## Haloferax volcanii cct1 – Thermosome subunit 1

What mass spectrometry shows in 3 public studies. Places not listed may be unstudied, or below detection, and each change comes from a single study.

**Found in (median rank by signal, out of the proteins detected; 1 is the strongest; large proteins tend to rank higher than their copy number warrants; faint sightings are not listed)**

cultured cells  rank 20 of 2100 (2 studies, 1 to 39)

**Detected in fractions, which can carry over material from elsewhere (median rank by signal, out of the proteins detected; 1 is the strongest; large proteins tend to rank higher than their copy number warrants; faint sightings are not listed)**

cultured cells, soluble fraction  rank 4 of 2200 (1 study)
cultured cells, membranes  rank 28 of 2200 (1 study)